# GYRA – DNA gyrase subunit A, chloroplastic/mitochondrial in Arabidopsis thaliana [Q9CAF6]

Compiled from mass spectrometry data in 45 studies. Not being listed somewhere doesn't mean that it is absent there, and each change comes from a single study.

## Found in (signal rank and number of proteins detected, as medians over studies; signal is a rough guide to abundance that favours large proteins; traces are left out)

* mature pollen; #750 of 3700 (1 study)
* embryo; #590 of 1900 (1 study)
* cell suspension culture; #970 of 4800 (1 study)
* seed; #1800 of 7800 (1 study)
* seedling; #1700 of 4500 (16 studies, middle half 1400 to 2100)
* leaf; #1700 of 3800 (2 studies, 790 to 2500)
* root; #2300 of 6600 (5 studies, 1400 to 3300)
* dry seed; #1500 of 2800 (1 study)
* rosette; #2000 of 4600 (2 studies, 1800 to 2300)
* cultured cells; #1800 of 3500 (3 studies, 670 to 1800)
* shoot; #2300 of 5200 (4 studies, 2200 to 3400)
* whole plant; #2500 of 4600 (5 studies, 1300 to 3400)

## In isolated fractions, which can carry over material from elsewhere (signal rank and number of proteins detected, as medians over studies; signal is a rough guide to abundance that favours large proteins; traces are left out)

* inflorescence, nuclei-enriched extract; #200 of 3200 (1 study)
* leaf nuclei, nuclear extract; #330 of 1600 (1 study)
* leaf, chloroplasts; #350 of 1400 (1 study)
* shoot, thylakoids; #590 of 2600 (1 study)
* seed, monosomes; #1000 of 6300 (1 study)
* seed, polysomes; #1400 of 5300 (1 study)

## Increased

* deg1 mutant vs wild type, normal light — leaves of 5-week-old Arabidopsis thaliana Col-0 plants — quantified only in deg1 baseline (n=4)
* 8 h high light vs normal light — leaves of 5-week-old Arabidopsis thaliana Col-0 plants — quantified only in WT 8 h HL (n=4)
* var1-1 mutant vs wild type, under cold stress at 12 °C — whole Arabidopsis thaliana plants — 1.7x (n=3)

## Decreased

* imbibed (48 h) vs after-ripened seeds, monosomal fraction — seeds of Arabidopsis thaliana accession Cvi-0 — 3.2x (n=3)
* Cvi-0 vs Col-0, imbibed seeds, monosomal fraction — seeds of Arabidopsis thaliana accession Cvi-0 vs seeds of Arabidopsis thaliana accession Col-0 — 3.1x (n=3)
* nitrogen starvation vs control with nitrogen — Arabidopsis thaliana Col-0 plants — 8.3x (n=4)
* nitrogen starvation vs control with nitrogen, in atg5 knockout — Arabidopsis thaliana plants — 8.4x (n=4)
* nitrogen starvation vs control with nitrogen, in atg7 knockout — Arabidopsis thaliana plants — 4.7x (n=4)
* nitrogen starvation vs control with nitrogen, in atg8 nine-gene mutant — Arabidopsis thaliana plants — 6.1x (n=4)

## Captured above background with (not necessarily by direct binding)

* mtIF3-HA pull-down vs wild-type control pull-down — anti-HA pull-downs from mitochondria purified from Arabidopsis thaliana — 4.3x (n=2)
* AtGRP7 RNA bait pull-down vs empty beads — AtGRP7 RNA-bait pull-downs from nuclear protein extract of Arabidopsis thaliana seedlings vs empty-bead pull-downs from nuclear protein extract of Arabidopsis thaliana seedlings — 2.3x (n=4)
* ACINUS-VENUS-TurboID pull-down vs YFP-TurboID control pull-down — anti-GFP pull-downs from total extracts of 10-day-old Arabidopsis thaliana seedlings — 3.5x (n=3)